== Serine hydroxymethyltransferase (VIT_05s0029g00310) in Vitis vinifera [F6GWF3] ==

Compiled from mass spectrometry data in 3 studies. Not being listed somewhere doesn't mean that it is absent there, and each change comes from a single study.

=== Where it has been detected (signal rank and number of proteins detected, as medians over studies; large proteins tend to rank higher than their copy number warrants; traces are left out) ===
• berry skin; #41 of 1000 (1 study)
• berry skin (Vitis vinifera with Vitis berlandieri with Vitis riparia); #50 of 1000 (1 study)
• berry skin (Vitis vinifera with Vitis labrusca); #78 of 820 (1 study)
• leaf petiole (Vitis vinifera with Grapevine red blotch virus); #180 of 4000 (1 study)
• leaf petiole; #280 of 3900 (1 study)
• young leaf (Vitis vinifera with Grapevine red blotch virus); #300 of 2400 (1 study)
• young leaf; #310 of 2400 (1 study)
• leaf (Vitis vinifera with Grapevine red blotch virus); #460 of 3000 (1 study)
• berry mesocarp; #310 of 1400 (1 study)
• leaf; #480 of 2900 (1 study)